**V-type proton ATPase subunit D (vha-14) in Caenorhabditis elegans**

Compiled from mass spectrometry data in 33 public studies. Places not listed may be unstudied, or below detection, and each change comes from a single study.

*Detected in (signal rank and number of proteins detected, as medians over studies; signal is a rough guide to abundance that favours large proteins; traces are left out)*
- young adult | #250 of 5200 (2 studies, 240 to 250)
- intestine | #170 of 2100 (1 study)
- gravid adult | #290 of 3400 (1 study)
- larva | #300 of 3300 (1 study)
- L4 larva | #360 of 3800 (2 studies, 240 to 470)
- whole worm | #240 of 1400 (1 study)
- whole body | #450 of 4900 (10 studies, middle half 370 to 600)
- whole animal | #470 of 4300 (5 studies, 77 to 570)
- whole organism | #460 of 3800 (7 studies, 220 to 1200)
- dauer larva | #470 of 3100 (1 study)
- adult worm | #500 of 2100 (1 study)
- embryo | #750 of 1900 (1 study)
- gonad | #1400 of 2500 (1 study)

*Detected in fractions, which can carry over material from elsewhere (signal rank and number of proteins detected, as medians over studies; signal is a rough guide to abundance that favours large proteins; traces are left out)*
- whole-animal lysate, insoluble fraction | #160 of 2700 (1 study)
- L4 larva, mitochondria | #380 of 5900 (1 study)
- whole-animal lysate, soluble fraction | #340 of 4000 (1 study)
- whole animal, insoluble fraction | #630 of 3900 (1 study)

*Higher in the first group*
- L3 larvae (exiting dauer) vs dauer larvae — whole daf-2(e1370) mutant Caenorhabditis elegans larvae — 1.9-fold (n=3)
- added Hsp16.2 vs no added chaperone — insoluble fraction of lysate from non-synchronized hsp-17 deletion Caenorhabditis elegans heated at 37 °C — 1.7-fold (n=4)

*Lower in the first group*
- day 5 vs day 1 of adulthood, wild type — whole adult C. elegans worms — 1.5-fold (n=4)
- daf-2(e1370) vs wild type, both at day 15 of adulthood — whole adult C. elegans worms — 2.2-fold (n=4)

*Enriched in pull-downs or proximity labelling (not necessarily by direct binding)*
- GFP-BBLN-1 pull-down vs GFP alone — anti-GFP pull-downs from Caenorhabditis elegans animals grown in liquid culture — 140-fold (n=3)

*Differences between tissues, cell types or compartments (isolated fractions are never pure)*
- gonad vs intestine, single-worm tissue — Caenorhabditis elegans — 28-fold lower (n=6)
- gonad vs intestine, tissue pooled from five worms — Caenorhabditis elegans — 43-fold lower (n=4)
- gonad vs intestine — Caenorhabditis elegans — 90-fold lower (n=3)